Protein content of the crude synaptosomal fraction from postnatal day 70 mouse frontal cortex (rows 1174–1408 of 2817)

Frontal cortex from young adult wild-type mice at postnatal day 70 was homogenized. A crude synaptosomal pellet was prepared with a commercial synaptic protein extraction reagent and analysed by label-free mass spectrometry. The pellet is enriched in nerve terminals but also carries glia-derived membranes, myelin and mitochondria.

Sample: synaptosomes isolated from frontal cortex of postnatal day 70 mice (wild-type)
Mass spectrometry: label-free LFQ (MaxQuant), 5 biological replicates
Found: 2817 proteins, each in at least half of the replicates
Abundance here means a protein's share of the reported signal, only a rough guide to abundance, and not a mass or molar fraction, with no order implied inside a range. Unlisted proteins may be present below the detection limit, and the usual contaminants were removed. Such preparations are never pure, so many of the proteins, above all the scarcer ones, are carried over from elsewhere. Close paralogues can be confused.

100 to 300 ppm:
Gene	Usual location
Ap1m1	Golgi and cytoplasmic vesicle
Ap3m2	Golgi and cytoplasmic vesicle membrane
Cdv3	cytoplasm
Ddx6	cytoplasm and p-body
Dlgap2	cell membrane and postsynaptic density
Dtd1	nucleus and cytoplasm
Eif1/Eif1b	cytoplasm
Emc2	endoplasmic reticulum
Endod1	secreted
Fabp7	cytoplasm
Ggt7	membrane
Hnrnpa1	nucleus and cytoplasm
Hnrnph2	nucleus and nucleoplasm
Hsdl1	mitochondrion
Idh1	cytoplasm and cytosol
Lgalsl	
Mlf2	cytoplasm and nucleus
Nlgn2	cell membrane and postsynaptic cell membrane
Nptxr	membrane
Plpbp	
Plppr2	membrane
Plxnd1	cell membrane and cell projection
Por	endoplasmic reticulum
Ptges2	Golgi and nucleus
Ptk2b	cytoplasm and perinuclear region
Rcn2	endoplasmic reticulum
Rgs6	cytoplasm and cytosol
Serpina3k	secreted
Timm44	mitochondrion
Tmem35a	peroxisome and cytoplasmic vesicle
Tmx4	nucleus and endoplasmic reticulum
Tpd52	
Ube2o	cytoplasm and nucleus
Usp47	cytoplasm
Vps18	late endosome membrane and lysosome
Wdr47	cytoplasm and cytoskeleton

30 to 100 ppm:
Gene name	Usual location
Aars1	cytoplasm and nucleus
Acaa1a/Acaa1b	peroxisome
Acadvl	mitochondrion
Acsf2	mitochondrion
Acsl1	mitochondrion and peroxisome
Adam11	presynaptic cell membrane and perikaryon
Adgrl3	cell membrane and postsynaptic cell membrane
Adissp	secreted
Adk	nucleus and cytoplasm
Ahcyl2	cytoplasm and microsome
Ajm1	apical cell membrane and cell projection
Akr1b8	cytoplasm
Aldh3a2	membrane and microsome membrane
Aldh9a1	cytoplasm and cytosol
Amer2	cell membrane
Appl1	early endosome membrane and nucleus
Arfgef2	cytoplasm and membrane
Arhgap44	cell projection and dendritic spine
Arrb1	cytoplasm and nucleus
Asap1	cytoplasm and membrane
Atic	cytoplasm and cytosol
Bag6	cytoplasm and cytosol
Bcl2l13	mitochondrion
Bcs1l	mitochondrion
Blvra	cytoplasm and cytosol
Btbd8	cell projection and axon
C1qc	secreted and cell surface
Cacnb3	cytoplasm
Cacnb4	
Cacng3	membrane
Cacybp	nucleus and cytoplasm
Calb2	synapse and cell projection
Cat	peroxisome
Cbarp	cytoplasmic vesicle and secretory vesicle
Ckap4	endoplasmic reticulum and cell membrane
Clasp2	cytoplasm and cytoskeleton
Clptm1	membrane
Cnksr2	cytoplasm and membrane
Cnr1	cell membrane and mitochondrion
Cntn2	cell membrane
Cops4	cytoplasm and nucleus
Cops6	cytoplasm and nucleus
Cops8	cytoplasm and nucleus
Coro2a	
Coro2b	cytoplasm and cytoskeleton
Cracdl	
Crocc	cytoplasm and cytoskeleton
Cryab	cytoplasm and cytosol
Csnk2a2	nucleus and cytoplasm
Cttnbp2	cytoplasm and cell cortex
Cul3	nucleus and Golgi
Dctn4	cytoplasm and cytoskeleton
Ddb1	cytoplasm and nucleus
Ddx5	nucleus and nucleolus
Dgke	membrane and cytoplasm
Dnaja3	mitochondrion and cytoplasm
Doc2a	cytoplasmic vesicle and secretory vesicle
Dync1i2	cytoplasm and cytoskeleton
Ehd1	recycling endosome membrane and early endosome membrane
Eif4g1	cytoplasm and nucleus
Emc1	endoplasmic reticulum
Enoph1	cytoplasm and nucleus
Epha4	cell membrane and cell projection
Epn1	cytoplasm and cell membrane
Eprs1	cytoplasm and cytosol
Eps15l1	cell membrane and nucleus
FAM120A	cytoplasm and cell membrane
Fmnl2	
Gabrb2	postsynaptic cell membrane and cell membrane
Gabrg2	postsynaptic cell membrane and cell membrane
Gatd1	secreted and early endosome
Gcsh	mitochondrion
Gde1	cell membrane and cytoplasmic vesicle membrane
Glg1	cell membrane and Golgi
GOLGA7B	cell membrane and Golgi
Gps1	cytoplasm and nucleus
Gsr	mitochondrion and cytoplasm
H2bc4/H2bc9/H2bc7/…	nucleus and chromosome
Hadh	mitochondrion and nucleus
Hapln4	secreted and extracellular space
Hdlbp	cytoplasm and nucleus
Hebp1	cytoplasm
Hexb	lysosome and cytoplasmic vesicle
Hibch	mitochondrion
Hint2	mitochondrion
Hspa1a/Hspa1b	cytoplasm and nucleus
Hspa2	cytoplasm and cytoskeleton
Hycc2	cytoplasm and cytosol
Igsf21	postsynaptic cell membrane
Inpp4a	early endosome membrane and recycling endosome membrane
Ipo7	cytoplasm and nucleus
Itpa	cytoplasm
Kazn	cell junction and nucleus
Kbtbd11	
Kras	cell membrane and endomembrane system
Lamtor1	lysosome and late endosome membrane
Lamtor3	late endosome membrane
Lrpap1	rough endoplasmic reticulum lumen and endoplasmic reticulum
Lta4h	cytoplasm
Lypla2	cytoplasm
Macf1	cytoplasm and cytoskeleton
Madd	cell membrane and cytoplasm
Map6d1	Golgi and cytoplasm
Mat2a	
Mccc1	mitochondrion
Mesd	endoplasmic reticulum
Mlec	endoplasmic reticulum
Mpp3	apical cell membrane and cell membrane
Mpst	cytoplasm and mitochondrion
Mtdh	endoplasmic reticulum and nucleus
Mtfr1l	mitochondrion
Mthfd1	cytoplasm
Mthfd1l	mitochondrion
Myl6	
Nbea	membrane and endomembrane system
Ncl	nucleus and nucleolus
Nf1	nucleus and nucleolus
Nfu1	mitochondrion and cytoplasm
Ngef	cytoplasm and membrane
Nmt1	cytoplasm and cytosol
Nomo1	endoplasmic reticulum
Nptx1	secreted and cytoplasmic vesicle
Ntng1	cell membrane
Pakap	apical cell membrane
Pdcd6ip	cytoplasm and cytosol
Pde10a	cytoplasm and cytosol
Pdia4	endoplasmic reticulum and melanosome
Pdk2	mitochondrion
Pgd	cytoplasm
Pitpnm2	endomembrane system and cytoplasm
Pmpca	mitochondrion
Psmc2	cytoplasm
Psmc4	cytoplasm and nucleus
Psmc6	cytoplasm and nucleus
Psmd11	
Psmd14	
Psmd3	
Psmd6	
Ptprd	membrane
Pycr3	cytoplasm
Pygm	
Rab12	recycling endosome membrane and lysosome
Rab8b	cell membrane and cytoplasmic vesicle
Rap1a	cell membrane and cell junction
Rap1gap2	cytoplasm
Rapgef2	cytoplasm and perinuclear region
Rapgef4	cytoplasm and membrane
Relch	recycling endosome and Golgi
Rheb	endomembrane system and lysosome
Rimbp2	cell membrane and synapse
Ryr2	sarcoplasmic reticulum membrane
S1pr1	cell membrane and endosome
Sar1a	endoplasmic reticulum and Golgi
Sbf1	cytoplasm and perinuclear region
Scai	membrane and nucleus
Sec23a	cytoplasmic vesicle and copii-coated vesicle membrane
Serpinb6	cytoplasm
Set	cytoplasm and cytosol
Sfpq	nucleus and cytoplasm
Sgta	cytoplasm and nucleus
Sh3gl1	cytoplasm and early endosome membrane
Shisa7	postsynaptic density membrane
Slc25a20	mitochondrion
Slc44a2	cell membrane and mitochondrion
Snx2	early endosome membrane and cell projection
Sparcl1	secreted and extracellular space
Spr	cytoplasm
Spta1	cytoplasm and cytoskeleton
Srgap3	
Sri	cytoplasm and sarcoplasmic reticulum membrane
Srpk2	cytoplasm and nucleus
Ssr4	endoplasmic reticulum
Stk32c	
Stk39	cytoplasm and nucleus
Stoml2	cell membrane and mitochondrion
Svop	cytoplasmic vesicle and secretory vesicle
Syne1	nucleus and cytoplasm
Syt12	cytoplasmic vesicle and secretory vesicle
Tanc2	cell projection and dendritic spine
Tcea1	nucleus
Tfam	mitochondrion and nucleus
Tfrc	cell membrane and melanosome
Thop1	cytoplasm
Timm22	mitochondrion
Timm29	mitochondrion
Tmem14c	mitochondrion
Tmem30a	membrane and cell membrane
Tpd52l2	
Trap1	mitochondrion
Tsfm	mitochondrion
Ubxn6	cytoplasm and cytosol
Vbp1	cytoplasm and nucleus
Vps26a	cytoplasm and endosome membrane
Vps28	cell membrane and late endosome membrane
Vti1b	early endosome membrane and late endosome membrane
Wars1	cytoplasm
Wdr13	nucleus
Wnk2	cytoplasm and cell membrane
Zc2hc1a	